ZNF423, Uncharacterized protein in Gallus gallus

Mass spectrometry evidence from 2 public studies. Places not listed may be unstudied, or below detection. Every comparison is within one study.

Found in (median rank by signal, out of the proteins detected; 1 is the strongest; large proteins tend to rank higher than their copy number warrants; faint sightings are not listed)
chondrogenic micromass culture  no. 3600 of 5900 (1 study)
midbrain  no. 3600 of 5800 (1 study)

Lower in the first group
day 15 vs day 1 of chondrogenic culture [chondrogenic micromass cultures from chicken embryonic limb bud chondroprogenitor cells]: quantified only in Day 1 (n=3)
day 6 vs day 1 of chondrogenic culture [chondrogenic micromass cultures from chicken embryonic limb bud chondroprogenitor cells]: 3.6x (n=3)